# Proteins co-purifying with FLAG-tagged POLR3B R103H versus empty FLAG vector in riluzole-treated human HEK293 cells

The leukodystrophy-causing R103H substitution in POLR3B disturbs assembly of RNA polymerase III. Riluzole is an ALS drug being tested for its ability to correct this. HEK293 cells transiently expressing FLAG-tagged POLR3B R103H or an empty FLAG vector were treated with 12.5 µM riluzole for 20 h, and anti-FLAG pull-downs were compared.

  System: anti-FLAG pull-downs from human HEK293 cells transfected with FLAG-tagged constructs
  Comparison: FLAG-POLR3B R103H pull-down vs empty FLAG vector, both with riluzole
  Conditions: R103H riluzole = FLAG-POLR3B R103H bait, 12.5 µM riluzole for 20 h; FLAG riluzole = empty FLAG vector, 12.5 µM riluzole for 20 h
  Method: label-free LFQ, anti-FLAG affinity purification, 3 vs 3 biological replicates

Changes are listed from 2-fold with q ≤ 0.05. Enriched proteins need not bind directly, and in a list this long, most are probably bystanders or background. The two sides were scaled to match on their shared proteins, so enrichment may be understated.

Of 444 proteins tested, 142 were enriched.

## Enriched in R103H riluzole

| Gene | Protein | Fold change | Replicates agreeing | q |
| --- | --- | --- | --- | --- |
| POLR3B | DNA-directed RNA polymerase III subunit RPC2 | 4200x | 3/3 | 1e-06 |
| BAG2 | BAG family molecular chaperone regulator 2 | 200x | 3/3 | 2e-07 |
| POLR1C | DNA-directed RNA polymerases I and III subunit RPAC1 | 190x | 3/3 | 3e-07 |
| CAD | Multifunctional protein CAD | 190x | 3/3 | 2e-07 |
| HSPD1 | 60 kDa heat shock protein, mitochondrial | 120x | 3/3 | 1e-06 |
| HSPA9 | Stress-70 protein, mitochondrial | 53x | 3/3 | 5e-07 |
| HSPA8 | Heat shock cognate 71 kDa protein | 53x | 3/3 | 1e-06 |
| HSPA1B/HSPA1A | Heat shock 70 kDa protein 1B | 52x | 3/3 | 2e-07 |
| DNAJA1 | DnaJ homolog subfamily A member 1 | 52x | 3/3 | 2e-07 |
| TUFM | Elongation factor Tu, mitochondrial | 42x | 3/3 | 4e-06 |
| DNAJA2 | DnaJ homolog subfamily A member 2 | 32x | 3/3 | 4e-06 |
| TUBA1B | Tubulin alpha-1B chain | 24x | 3/3 | 2e-07 |
| TUBB4B | Tubulin beta-4B chain | 21x | 3/3 | 2e-07 |
| TRIM28 | Transcription intermediary factor 1-beta | 19x | 3/3 | 7e-06 |
| RPS27L | Ribosomal protein eS27-like | 18x | 3/3 | 3e-06 |
| HSP90AA1 | Heat shock protein HSP 90-alpha | 16x | 3/3 | 3e-05 |
| TUBB | Tubulin beta chain | 16x | 3/3 | 3e-06 |
| HSP90AB1 | Heat shock protein HSP 90-beta | 16x | 3/3 | 3e-05 |
| TUBB2B | Tubulin beta-2B chain | 13x | 3/3 | 2e-06 |
| TUBA1A/TUBA3D/TUBA3C/… | Tubulin alpha-1A chain | 12x | 3/3 | 2e-05 |
| RCN2 | Reticulocalbin-2 | 9.6x | 3/3 | 2e-05 |
| EEF1A1/EEF1A1P5 | Elongation factor 1-alpha 1 | 9x | 3/3 | 1e-06 |
| HSPA5 | Endoplasmic reticulum chaperone BiP | 7.5x | 3/3 | 1e-05 |
| RPS18 | Small ribosomal subunit protein uS13 | 5.9x | 3/3 | 1e-05 |
| CCT3 | T-complex protein 1 subunit gamma | 5.3x | 3/3 | 6e-05 |
| CCT8 | T-complex protein 1 subunit theta | 5.2x | 3/3 | 0.0008 |
| CCT2 | T-complex protein 1 subunit beta | 5x | 3/3 | 0.002 |
| RPS3 | Small ribosomal subunit protein uS3 | 4.8x | 3/3 | 6e-06 |
| CCT5 | T-complex protein 1 subunit epsilon | 4.6x | 3/3 | 0.0005 |
| RPS27A/UBB/UBC | Ubiquitin-ribosomal protein eS31 fusion protein | 4.3x | 3/3 | 2e-05 |
| HMGN2 | Non-histone chromosomal protein HMG-17 | 4.3x | 3/3 | 0.002 |
| EFTUD2 | 116 kDa U5 small nuclear ribonucleoprotein component | 3.8x | 3/3 | 0.0002 |
| ATP5F1A | ATP synthase F(1) complex subunit alpha, mitochondrial | 3.7x | 3/3 | 0.0001 |
| MYCBP | c-Myc-binding protein | 3.7x | 3/3 | 0.002 |
| RPS2 | Small ribosomal subunit protein uS5 | 3.5x | 3/3 | 0.0007 |
| TBC1D10B | TBC1 domain family member 10B | 3.5x | 3/3 | 0.0002 |
| HNRNPM | Heterogeneous nuclear ribonucleoprotein M | 3.4x | 3/3 | 0.002 |
| NME1 | Nucleoside diphosphate kinase A | 3.3x | 3/3 | 8e-05 |
| RPL4 | Large ribosomal subunit protein uL4 | 3.1x | 3/3 | 0.003 |
| PSMA5 | Proteasome subunit alpha type-5 | 3.1x | 3/3 | 0.0007 |
| EEF2 | Elongation factor 2 | 3x | 3/3 | 0.01 |
| PRPF19 | Pre-mRNA-processing factor 19 | 2.9x | 3/3 | 0.0002 |
| CKB | Creatine kinase B-type | 2.7x | 3/3 | 0.03 |
| DDX39A | ATP-dependent RNA helicase DDX39A | 2.7x | 3/3 | 0.006 |
| SLC25A5 | ADP/ATP translocase 2 | 2.7x | 3/3 | 8e-05 |
| RPS10/RPS10P5 | Small ribosomal subunit protein eS10 | 2.7x | 3/3 | 0.0005 |
| HNRNPH1 | Heterogeneous nuclear ribonucleoprotein H | 2.6x | 3/3 | 0.0002 |
| RPL7 | Large ribosomal subunit protein uL30 | 2.6x | 3/3 | 0.0001 |
| LDHB | L-lactate dehydrogenase B chain | 2.6x | 3/3 | 0.008 |
| HNRNPF | Heterogeneous nuclear ribonucleoprotein F | 2.6x | 3/3 | 0.001 |
| EEF1G | Elongation factor 1-gamma | 2.2x | 3/3 | 0.002 |
| RANBP1 | Ran-specific GTPase-activating protein | 2.2x | 3/3 | 0.007 |
| RPL13 | Large ribosomal subunit protein eL13 | 2.1x | 3/3 | 0.0007 |
| RPL23 | Large ribosomal subunit protein uL14 | 2.1x | 3/3 | 0.001 |
| RPL15 | Large ribosomal subunit protein eL15 | 2.1x | 3/3 | 0.005 |
| PABPC1 | Polyadenylate-binding protein 1 | 2.1x | 3/3 | 0.002 |
| SNRNP200 | U5 small nuclear ribonucleoprotein 200 kDa helicase | 2x | 3/3 | 0.02 |
| YBX1 | Y-box-binding protein 1 | 2x | 3/3 | 0.005 |
| YWHAE | 14-3-3 protein epsilon | 2x | 3/3 | 0.03 |

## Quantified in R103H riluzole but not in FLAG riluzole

| Gene | Name | Replicates detected |
| --- | --- | --- |
| HSPA6 | Heat shock 70 kDa protein 6 | 3/3 |
| BAG5 | BAG family molecular chaperone regulator 5 | 3/3 |
| TUBA1C | Tubulin alpha-1C chain | 3/3 |
| STIP1 | Stress-induced-phosphoprotein 1 | 3/3 |
| RPS27 | Small ribosomal subunit protein eS27 | 3/3 |
| TRIM32 | E3 ubiquitin-protein ligase TRIM32 | 3/3 |
| POLR2K | DNA-directed RNA polymerases I, II, and III subunit RPABC4 | 3/3 |
| POLR1D | DNA-directed RNA polymerases I and III subunit RPAC2 | 3/3 |
| HSPA1L | Heat shock 70 kDa protein 1-like | 3/3 |
| DNAJB4 | DnaJ homolog subfamily B member 4 | 3/3 |
| GPN1 | GPN-loop GTPase 1 | 3/3 |
| POLR2L | DNA-directed RNA polymerases I, II, and III subunit RPABC5 | 3/3 |
| POLR3E | DNA-directed RNA polymerase III subunit RPC5 | 3/3 |
| NTPCR | Cancer-related nucleoside-triphosphatase | 3/3 |
| HECTD1 | E3 ubiquitin-protein ligase HECTD1 | 3/3 |
| DNAJC7 | DnaJ homolog subfamily C member 7 | 3/3 |
| RUVBL2 | RuvB-like 2 | 3/3 |
| POLR3K | DNA-directed RNA polymerase III subunit RPC10 | 3/3 |
| TIMM50 | Mitochondrial import inner membrane translocase subunit TIM50 | 3/3 |
| POLDIP2 | Polymerase delta-interacting protein 2 | 3/3 |
| TUBB6 | Tubulin beta-6 chain | 3/3 |
| CLPX | ATP-dependent clpX-like chaperone, mitochondrial | 3/3 |
| UBR5 | E3 ubiquitin-protein ligase UBR5 | 3/3 |
| POLR3D | DNA-directed RNA polymerase III subunit RPC4 | 3/3 |
| RCN1 | Reticulocalbin-1 | 3/3 |
| PFDN2 | Prefoldin subunit 2 | 3/3 |
| NDUFA4 | Cytochrome c oxidase subunit NDUFA4 | 3/3 |
| POLR2E | DNA-directed RNA polymerases I, II, and III subunit RPABC1 | 3/3 |
| DNAJB1 | DnaJ homolog subfamily B member 1 | 3/3 |
| RNF126 | E3 ubiquitin-protein ligase RNF126 | 3/3 |
| CTSB | Cathepsin B | 3/3 |
| POLR2B | DNA-directed RNA polymerase II subunit RPB2 | 3/3 |
| DNAAF10 | Dynein axonemal assembly factor 10 | 3/3 |
| ARL1 | ADP-ribosylation factor-like protein 1 | 3/3 |
| HUWE1 | E3 ubiquitin-protein ligase HUWE1 | 3/3 |
| RBBP7 | Histone-binding protein RBBP7 | 3/3 |
| CCAR2 | Cell cycle and apoptosis regulator protein 2 | 3/3 |
| CLPP | ATP-dependent Clp protease proteolytic subunit, mitochondrial | 3/3 |
| PIH1D1 | PIH1 domain-containing protein 1 | 3/3 |
| TRIP13 | Pachytene checkpoint protein 2 homolog | 3/3 |
| SLFN11 | Schlafen family member 11 | 3/3 |
| LONP1 | Lon protease homolog, mitochondrial | 3/3 |
| CALU | Calumenin | 3/3 |
| DNAJA3 | DnaJ homolog subfamily A member 3, mitochondrial | 3/3 |
| PPP6C | Serine/threonine-protein phosphatase 6 catalytic subunit | 3/3 |
| HNRNPD | Heterogeneous nuclear ribonucleoprotein D0 | 3/3 |
| DYNC1H1 | Cytoplasmic dynein 1 heavy chain 1 | 3/3 |
| TIMM8B | Mitochondrial import inner membrane translocase subunit Tim8 B | 3/3 |
| ASDURF | ASNSD1 upstream open reading frame protein | 3/3 |
| URI1 | Unconventional prefoldin RPB5 interactor 1 | 3/3 |
| RPAP3 | RNA polymerase II-associated protein 3 | 3/3 |
| PGAM5 | Serine/threonine-protein phosphatase PGAM5, mitochondrial | 3/3 |
| PDRG1 | p53 and DNA damage-regulated protein 1 | 3/3 |
| YTHDF2 | YTH domain-containing family protein 2 | 3/3 |
| VARS1 | Valine--tRNA ligase | 3/3 |
| PSMD3 | 26S proteasome non-ATPase regulatory subunit 3 | 3/3 |
| ARF4 | ADP-ribosylation factor 4 | 3/3 |
| POLR3A | DNA-directed RNA polymerase III subunit RPC1 | 3/3 |
| GPN3 | GPN-loop GTPase 3 | 3/3 |
| DNAJB11 | DnaJ homolog subfamily B member 11 | 3/3 |
| STUB1 | E3 ubiquitin-protein ligase CHIP | 3/3 |
| TUBB4A | Tubulin beta-4A chain | 3/3 |
| SSR4 | Translocon-associated protein subunit delta | 3/3 |
| FARSA | Phenylalanine--tRNA ligase alpha subunit | 3/3 |
| SPTLC1 | Serine palmitoyltransferase 1 | 3/3 |
| HMGA1 | High mobility group protein HMG-I/HMG-Y | 3/3 |
| SKP1 | S-phase kinase-associated protein 1 | 3/3 |
| RPL27 | Large ribosomal subunit protein eL27 | 3/3 |
| ARAF | Serine/threonine-protein kinase A-Raf | 3/3 |
| SMC4 | Structural maintenance of chromosomes protein 4 | 3/3 |
| SEC13 | Protein SEC13 homolog | 3/3 |
| ALYREF | THO complex subunit 4 | 3/3 |
| ATP1A1/ATP1A3 | Sodium/potassium-transporting ATPase subunit alpha-1 | 3/3 |
| HDAC1 | Histone deacetylase 1 | 3/3 |
| PSMC5 | 26S proteasome regulatory subunit 8 | 3/3 |
| HSPE1 | 10 kDa heat shock protein, mitochondrial | 3/3 |
| ATP5F1C | ATP synthase F(1) complex subunit gamma, mitochondrial | 3/3 |
| UPF1 | Regulator of nonsense transcripts 1 | 3/3 |
| SDF4 | 45 kDa calcium-binding protein | 3/3 |
| GCN1 | Stalled ribosome sensor GCN1 | 3/3 |
| PSMD4 | 26S proteasome non-ATPase regulatory subunit 4 | 3/3 |
| NDUFS3 | NADH dehydrogenase [ubiquinone] iron-sulfur protein 3, mitochondrial | 3/3 |
| IGBP1 | Immunoglobulin-binding protein 1 | 3/3 |

The mutant bait pulls down Pol III subunits POLR1C, POLR1D, POLR2K and POLR2L and the assembly GTPase GPN1. It also binds a broad folding network of HSP70, HSP90, STIP1, BAG2 and BAG5 together with several subunits of the CCT chaperonin. Tubulins and mitochondrial chaperones are common nonspecific binders of overexpressed baits.